== GPRC5B G-protein coupled receptor family C group 5 member B, Homo sapiens ==

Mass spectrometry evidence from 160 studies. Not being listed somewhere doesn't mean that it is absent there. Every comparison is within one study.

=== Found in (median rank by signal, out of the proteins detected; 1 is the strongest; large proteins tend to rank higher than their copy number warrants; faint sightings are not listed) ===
• breast milk  rank 110 of 270 (2 studies, 30 to 180)
• urine  rank 260 of 1100 (11 studies, middle half 200 to 270)
• blastocyst  rank 770 of 5800 (1 study)
• amniotic fluid  rank 720 of 1700 (2 studies, 700 to 740)
• olfactory bulb  rank 1000 of 3300 (1 study)
• white matter  rank 1100 of 3600 (3 studies, 660 to 3100)
• glioblastoma  rank 1200 of 4300 (2 studies, 780 to 1700)
• brain  rank 1400 of 5100 (3 studies, 540 to 1600)
• bile  rank 940 of 2000 (2 studies, 720 to 1200)
• frontal cortex  rank 1600 of 5500 (2 studies, 580 to 2600)
• glioblastoma tumor  rank 1400 of 3100 (1 study)
• entorhinal cortex  rank 1700 of 4800 (1 study)
• temporal cortex  rank 1700 of 4800 (2 studies, 1600 to 1800)
• induced hepatocytes  rank 2000 of 5900 (1 study)
• cerebellum  rank 1600 of 3700 (3 studies, 930 to 2500)
• premotor cortex  rank 1600 of 3700 (1 study)
• cerebral cortex  rank 2100 of 5500 (4 studies, 1200 to 3500)
• hippocampus  rank 1800 of 4200 (3 studies, 1500 to 2300)
• melanoma cells  rank 2500 of 7400 (1 study)
• kidney  rank 2400 of 6400 (1 study)
• brainstem  rank 1900 of 4000 (1 study)
• perirhinal cortex  rank 2100 of 4900 (1 study)
• SW1990 cells  rank 2600 of 7000 (1 study)
• H226 cells  rank 1800 of 3100 (1 study)
• CA1 region of hippocampus  rank 2400 of 5300 (1 study)
• high-grade glioma  rank 2200 of 4600 (1 study)
• diffuse intrinsic pontine glioma cells  rank 2200 of 4100 (1 study)
• tear fluid  rank 1800 of 2700 (2 studies, 1600 to 2000)
• substantia nigra  rank 2600 of 5200 (1 study)
• bile duct  rank 2500 of 4600 (1 study)
• motor cortex  rank 2100 of 3000 (1 study)
• OMM2.3 cells  rank 2200 of 3300 (1 study)
• Calu-3 cells  rank 3300 of 7400 (2 studies, 3300 to 3400)
• endothelial colony forming cells  rank 3600 of 8300 (1 study)
• proximal tubular epithelial cells  rank 3300 of 6400 (1 study)
• LGG275 astrocytoma cells  rank 3000 of 5300 (1 study)
• dentate gyrus  rank 2900 of 4900 (1 study)
• iPSC-derived cardiomyocytes  rank 4400 of 11000 (1 study)
• iPSC-derived astrocytes  rank 3300 of 6100 (2 studies, 3000 to 3600)
• Calu-3 cells (Homo sapiens with Severe acute respiratory syndrome coronavirus 2)  rank 3600 of 7400 (3 studies, 3600 to 3900)
• prefrontal cortex  rank 3900 of 8500 (1 study)
• Merkel cell carcinoma xenograft tumor (Homo sapiens with Mus musculus)  rank 4500 of 11000 (1 study)
• iPSC-derived astrocytes (Homo sapiens with JC polyomavirus)  rank 3800 of 7600 (1 study)
• naive pluripotent stem cells  rank 2900 of 4300 (1 study)
• LPS141 cells  rank 3700 of 6600 (1 study)
• cortical organoids  rank 3200 of 4900 (1 study)
• induced pluripotent stem cells  rank 4100 of 7900 (9 studies, middle half 3300 to 4300)
• Huh7 cells  rank 4700 of 9100 (2 studies, 2000 to 7300)
• D283 Med cells  rank 5100 of 9600 (1 study)
• cardiac endothelial cells  rank 4800 of 8400 (1 study)
• SK-MEL-28 cells  rank 5500 of 11000 (1 study)
• valve interstitial cells  rank 4600 of 7600 (1 study)
• GSC456 glioblastoma stem cells  rank 4500 of 7000 (1 study)
• A-498 cells  rank 4700 of 7400 (1 study)
• embryonic stem cells  rank 4900 of 8300 (2 studies, 4300 to 5500)
• thoracic aorta  rank 4500 of 6800 (1 study)
• RCC4 cells  rank 4400 of 6300 (1 study)
• iPSC-derived neurons  rank 4900 of 7600 (2 studies, 4600 to 5200)
• articular chondrocytes  rank 4800 of 7200 (1 study)
• ovarian tumor  rank 5300 of 8900 (1 study)
• SK-MEL-2 cells  rank 4600 of 6600 (1 study)
• medulloblastoma  rank 5100 of 8200 (1 study)
• blood outgrowth endothelial cells  rank 5200 of 8300 (1 study)
• medulloblastoma tumor  rank 5200 of 8300 (1 study)
• A549 cells (Homo sapiens with Influenza A virus)  rank 5300 of 8600 (1 study)
• Caco-2 cells  rank 4900 of 7400 (1 study)
• HAP1 cells  rank 5600 of 9000 (2 studies, 5200 to 5900)
• Caco-2 cells (Homo sapiens with Severe acute respiratory syndrome coronavirus 2)  rank 5100 of 7400 (1 study)
• COR-L24 cells  rank 5500 of 8500 (1 study)
• liver endothelial cells  rank 5600 of 8400 (1 study)
• iPSC-derived dopaminergic neurons  rank 5700 of 8800 (1 study)
• embryoid bodies  rank 6400 of 9500 (1 study)

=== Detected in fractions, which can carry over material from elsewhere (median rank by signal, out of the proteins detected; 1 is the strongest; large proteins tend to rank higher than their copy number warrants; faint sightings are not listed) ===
• urine, extracellular vesicles  rank 48 of 1600 (8 studies, middle half 22 to 89)
• OMM2.5 cells, extracellular vesicles  rank 100 of 1600 (1 study)
• amniotic fluid, extracellular vesicles  rank 160 of 3400 (3 studies, 69 to 160)
• saliva, extracellular vesicles  rank 160 of 900 (2 studies, 68 to 250)
• seminal plasma, extracellular vesicles  rank 160 of 720 (1 study)
• iPSC-derived astrocytes, extracellular vesicles  rank 430 of 3600 (1 study)
• ARPE-19 cells, extracellular vesicles  rank 310 of 1700 (1 study)
• iPSC-derived astrocytes, extracellular vesicles (Homo sapiens with JC polyomavirus)  rank 560 of 3600 (1 study)
• ascites, extracellular vesicles  rank 380 of 1500 (1 study)
• cardiac progenitor cells, extracellular vesicles  rank 390 of 1300 (1 study)
• ARPE-19 cells, early endosomes  rank 580 of 2600 (1 study)
• myoblasts, membranes  rank 760 of 3000 (1 study)
• bronchial epithelial cells, mucus  rank 1000 of 4000 (1 study)
• A549 cells, early endosomes (Homo sapiens with Influenza A virus)  rank 1500 of 7400 (1 study)
• angular gyrus, sarkosyl-insoluble fraction  rank 1600 of 7500 (1 study)
• A549 cells, late endosomes (Homo sapiens with Influenza A virus)  rank 1900 of 7200 (1 study)

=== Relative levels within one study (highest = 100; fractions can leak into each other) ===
• CAL-51 cells 100, HCC1143 cells 56, BT-20 cells 54, HCC1419 cells 49, down to T47D cells 28
• SK-MEL-1 cells 100, SH-4 cells 56, G-361 cells 17, A375 cells 4, down to SK-MEL-3 cells 4
• SW1990 cells 100, PANC-1 cells 1
• fractions of neural stem cells: nucleus 100, whole 54, cytosol 34

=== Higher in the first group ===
• human A549-ACE2 cells | DZNep vs vehicle, mock-infected | quantified only in mock DZNep (n=4)
• extracellular vesicles isolated from human amniotic fluid | term vs second trimester gestation | 3.5x (n=6)
• human neural stem cells differentiated in culture for 14 days vs human neural stem cells in culture | 14 days of differentiation (PBS) vs undifferentiated | 1.8x (n=3)
• frontal cortex tissue homogenates from human donors | cerebral amyloid angiopathy vs non-demented controls (Braak 0-3) | 1.6x (n=5)
• human GSC456 glioblastoma stem cells | YRDC knockdown vs control knockdown, both in high threonine medium | 1.5x (n=4)
• human HCC827 lung adenocarcinoma cells | gefitinib-resistant HCC827/GR vs parental HCC827 | quantified only in GR resistant (n=3)
• hepatic progenitor cells (day 9 of differentiation) derived from human embryonic stem cells | HNF4A DNA-binding domain deletion vs wild type, at day 9 | 2.5x (n=4)
• hepatic progenitor cells (day 9 of differentiation) derived from human embryonic stem cells | HNF4A SUMO consensus motif mutant (K365R, D367A) vs wild type, at day 9 | 1.7x (n=4)
• human IMR90 lung fibroblasts | replicative senescent vs proliferative cells | 1.8x (n=4)
• human induced pluripotent stem cells 201B7 vs human dermal fibroblasts HDF1388 in culture | iPSC 201B7 vs parental dermal fibroblasts | quantified only in iPSC (n=3)
• primary human myotubes differentiated in culture from skeletal muscle myoblasts in serum-free medium | IGF1 supplementation vs none, day 5 of differentiation | 1.9x (n=4)
• primary human myotubes differentiated in culture from skeletal muscle myoblasts in serum-free medium | IGF1 supplementation vs none, day 8 of differentiation | 1.5x (n=4)
• primary human myotubes differentiated in culture from skeletal muscle myoblasts in serum-free medium | IGF1 supplementation vs none, day 9 of differentiation | 1.6x (n=4)
• human PANC-1 pancreatic cancer cells | RMC-7977 (168 h) vs DMSO | 3x (n=3)
• human pancreatic ductal adenocarcinoma cells | sotorasib (3 days) vs DMSO | 1.5x (n=3)
• human pancreatic ductal adenocarcinoma cells | sotorasib (5 days) vs DMSO | 1.5x (n=3)
• human PaTu-8902 pancreatic cancer cells | 500 nM brequinar (7 days) vs DMSO | 1.9x (n=3)
• human PSN1 pancreatic cancer cells | JNJ-64619178 plus indisulam (96 h) vs DMSO | 1.5x (n=8)
• human ReNcell neural stem cells differentiated into neurons | day 3 vs day 0 of neuronal induction, 2D culture | 1.6x (n=2)
• human ReNcell neural stem cells differentiated into neurons | day 8 vs day 0 of neuronal induction, 2D culture | 1.6x (n=2)
• human ReNcell neural stem cells differentiated into neurons | day 18 vs day 0 of neuronal induction, 2D culture | 1.9x (n=2)
• human ReNcell neural stem cells differentiated into neurons | day 3 vs day 0 of neuronal induction, 3D culture | 1.4x (n=2); this study has 2 more such comparisons
• human SH-SY5Y neuroblastoma cells | differentiation for 10 days vs undifferentiated, wild type | 3.6x (n=3)
• human SU-DHL-6 diffuse large B cell lymphoma cells | DOT1L inhibitor plus EZH2 inhibitor vs DMSO | 1.5x (n=4)
• laser-microdissected grey matter of temporal cortex from human post-mortem brain | semantic dementia vs non-demented controls | 1.6x (n=22)
• post-mortem middle temporal lobe grey matter from human donors | early-onset Alzheimer's disease vs age-matched cognitively unimpaired younger controls | 1.7x (n=11)

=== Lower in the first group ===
• embryoid bodies differentiated from human H9 embryonic stem cells vs human H9 embryonic stem cells | embryoid body differentiation vs undifferentiated stem cells | 1.4x (n=3)
• embryoid bodies differentiated from human HS980 embryonic stem cells vs human HS980 embryonic stem cells | embryoid body differentiation vs undifferentiated stem cells | 1.4x (n=3)
• human HCT116 cells with auxin-inducible degron-tagged UPF1 | auxin-induced UPF1 depletion (15 h) vs DMSO | 1.7x (n=5)
• human HCT116 cells with auxin-inducible degron-tagged UPF1 | auxin-induced UPF1 depletion (18 h) vs DMSO | 1.9x (n=5)
• human HCT116 cells with auxin-inducible degron-tagged UPF1 | auxin-induced UPF1 depletion (24 h) vs DMSO | 1.9x (n=4)
• human HEK293 cells | COX6B1 knockout vs wild type | quantified only in Wild type (n=3)
• human HEK cells with inducible His-tagged SPG7 | doxycycline-induced SPG7 E409Q vs uninduced (DMSO) | 2.5x (n=5)
• human HEK293T cells | MARCHF6 knockout vs non-targeting control | 1.5x (n=3)
• human HT29 colorectal cancer cells | PHD2 and GSTP1 double knockout vs control | 1.7x (n=3)
• H9 human embryonic stem cells differentiating into induced neurons by NGN2 induction | day 2 vs day 0 of neuronal differentiation | 1.7x (n=2)
• H9 human embryonic stem cells differentiating into induced neurons by NGN2 induction | day 4 vs day 0 of neuronal differentiation | 3.8x (n=2)
• H9 human embryonic stem cells differentiating into induced neurons by NGN2 induction | day 6 vs day 0 of neuronal differentiation | 3.4x (n=2)
• H9 human embryonic stem cells differentiating into induced neurons by NGN2 induction | day 8 vs day 0 of neuronal differentiation | 3.6x (n=2); this study has 2 more such comparisons
• human iPSC-derived cells carrying doxycycline-inducible NGN2, cultured feeder-free | day 7 of neuronal induction vs undifferentiated iPSCs | 6.3x (n=3)
• human iPSC-derived cells carrying doxycycline-inducible NGN2, cultured feeder-free | day 14 of neuronal induction vs undifferentiated iPSCs | 4.4x (n=3)
• small extracellular vesicles from the supernatant of human iPSC-derived astrocytes | TNFα and IL-1β stimulation (14 days) vs unstimulated | 1.9x (n=5)
• human induced pluripotent stem cells differentiated into keratinocytes in culture | day 17 of differentiation vs day 0 | 2.8x (n=5)
• human KOLF2.1J iPSCs differentiated into neurons in culture | day 3 of neuronal differentiation vs undifferentiated iPSCs | 2.5x (n=5)
• human KOLF2.1J iPSCs differentiated into neurons in culture | day 7 of neuronal differentiation vs undifferentiated iPSCs | 2.4x (n=5)
• human KOLF2.1J iPSCs differentiated into neurons in culture | day 10 of neuronal differentiation vs undifferentiated iPSCs | 1.6x (n=5)
• human KOLF2.1J iPSCs differentiated into neurons in culture | day 14 of neuronal differentiation vs undifferentiated iPSCs | 2.3x (n=5); this study has 2 more such comparisons
• human Ff-I01 iPSCs differentiated into hepatocyte-like cells in 2D culture | day 4 of differentiation vs day 0 iPSCs | 2.5x (n=2)
• human Ff-I01 iPSCs differentiated into hepatocyte-like cells in 2D culture | day 7 of differentiation vs day 0 iPSCs | 1.5x (n=3)
• human JMSU1 bladder cancer cells | erdafitinib-resistant vs parental | 3.1x (n=3)
• Mel-167 circulating melanoma tumor cell line with doxycycline-inducible CTTN shRNA | doxycycline-induced CTTN knockdown vs uninduced | 2x (n=3)
• human OMM2.5 uveal melanoma cells expressing Cas9 with a doxycycline-inducible CDS2 sgRNA | doxycycline-induced CDS2 knockout vs DMSO vehicle | 2x (n=3)
• human SK-MEL-2 melanoma cells | CDS2 knockout vs control sgRNA | 1.5x (n=4)
• human naive pluripotent stem cells differentiated in 2D culture toward trophectoderm | 2% DMSO vs N2B27 medium without DMSO | 1.8x
• primary human umbilical vein endothelial cells (HUVEC) | 1 mM glyoxal (48 h) vs untreated | 1.6x (n=4)
• urine of adult people | CKD stage 3 vs healthy controls | 5.6x (n=6)
• urine of adult people | CKD stage 5 vs healthy controls | 7.2x (n=6)
• urine of adult people | CKD stage 5 vs CKD stage 1 | 3.3x (n=9)
• urine of people in living kidney transplantation | recipients 4 weeks after transplantation vs donors before transplantation | 3x (n=23)
• urine of people in living kidney transplantation | recipients 1 year after transplantation vs donors before transplantation | 2x (n=4)

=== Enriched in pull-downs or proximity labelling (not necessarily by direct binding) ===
• anti-HA pull-downs from human A549 cells expressing HA-tagged viral proteins | HA-SARS-CoV NSP6 pull-down vs control pull-down | quantified only in SARS NSP6 (n=4)
• anti-HA pull-downs from human A549 cells expressing HA-tagged viral proteins | HA-SARS-CoV ORF8a pull-down vs control pull-down | quantified only in SARS ORF8a (n=4)
• streptavidin pull-downs of biotinylated proteins from CD9-knockout human A549 lung epithelial cells | CD9-TurboID vs cytosolic TurboID, 240 min biotin | quantified only in CD9 uninfected 240 min (n=3)
• GFP-Trap pull-downs from lentivirally transduced human HUVECs | mEGFP-SEC22B pull-down vs mEGFP alone pull-down | quantified only in SEC22B-GFP (n=3)
• streptavidin pull-downs from patient-derived glioblastoma culture U3047MG | endocytosed biotinylated capture vs control capture, hypoxia | 7.3x (n=3)

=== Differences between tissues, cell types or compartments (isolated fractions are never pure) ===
• extracellular vesicles isolated by density gradient from postmortem brain tissue of individuals with Alzheimer's disease | density fraction 7 (mitochondria-enriched EVs) vs fraction 4 (endo-lysosomal-enriched EVs) | 1.7x lower (n=8)
• extracellular vesicles isolated by density gradient from postmortem brain tissue of individuals with Alzheimer's disease | density fraction 8 vs fraction 1 | 3.7x lower (n=5)
• Homo sapiens cardiac progenitor cells extracellular vesicles | P1 subpopulation vs unfractionated bulk sEVs | 2x higher (n=4)
• Homo sapiens | hiPS cells vs HEK293 cells, both carrying inducible KRAB-dCas9 | quantified only in inducible CRISPRi hiPSC (n=3)
• extracellular vesicles from human MDA-MB-231 breast cancer cells | MoVes vs small EVs | 6.1x lower (n=3)
• human neural stem cells | nucleus vs whole cell input | 1.8x higher (n=4)
• human neural stem cells | nucleus vs cytosol | 2.9x higher (n=4)
• Homo sapiens trophectoderm stem cells | extracellular vesicles vs whole cell lysate | quantified only in EVs (n=6)

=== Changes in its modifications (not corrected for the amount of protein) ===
• K334 ubiquitylation (GlyGly on lysine) (Q9NZH0): left atrial appendage tissue of patients undergoing cardiac valve surgery | atrial fibrillation vs sinus rhythm | 1.6x higher (n=3)
• S337 phosphorylation (Q9NZH0): human cardiac myocytes (HCM) in culture | 10% serum (10 min) vs untreated | 3x lower (n=4)
• S354 phosphorylation (Q9NZH0): human pluripotent stem cells differentiating into cerebral organoids | 1 day vs 0 min of differentiation | 1.5x lower (n=4)
• S354 phosphorylation (Q9NZH0): human pluripotent stem cells differentiating into cerebral organoids | 4 days vs 0 min of differentiation | 2.8x lower (n=4)
• S354 phosphorylation (Q9NZH0): human pluripotent stem cells differentiating into cerebral organoids | 8 days vs 0 min of differentiation | 2.2x lower (n=4)
• S354 phosphorylation (Q9NZH0): human U251 glioblastoma cells | 10 µM L41 (72 h) vs untreated | 3x higher (n=4)
• S360 phosphorylation (Q9NZH0): human PANC-1 pancreatic carcinoma cells | vvDD-IL2 vaccinia virus infection vs mock | 1.5x lower (n=4)
• S362 phosphorylation (Q9NZH0): human pluripotent stem cells differentiating into cerebral organoids | 1 day vs 0 min of differentiation | 1.5x lower (n=4)
• S362 phosphorylation (Q9NZH0): human pluripotent stem cells differentiating into cerebral organoids | 4 days vs 0 min of differentiation | 4.9x lower (n=4)
• S362 phosphorylation (Q9NZH0): human pluripotent stem cells differentiating into cerebral organoids | 8 days vs 0 min of differentiation | 3.2x lower (n=4)
• S362 phosphorylation (Q9NZH0): human U251 glioblastoma cells | 10 µM L41 (72 h) vs untreated | 2.6x higher (n=4)
• S362 phosphorylation (Q9NZH0): human U251 glioblastoma cells | 10 µM ALGERNON (72 h) vs untreated | 1.6x lower (n=4)
• T318 phosphorylation (Q9NZH0): human ML-1 cells | 10% serum (10 min) vs untreated | 3.4x higher (n=4)
• Y376 phosphotyrosine (Q9NZH0): orthotopic xenograft tumours of human HPAF-II pancreatic cancer cells in NSG mice | ETC-159 (56 h) vs vehicle | 1.7x lower (n=5)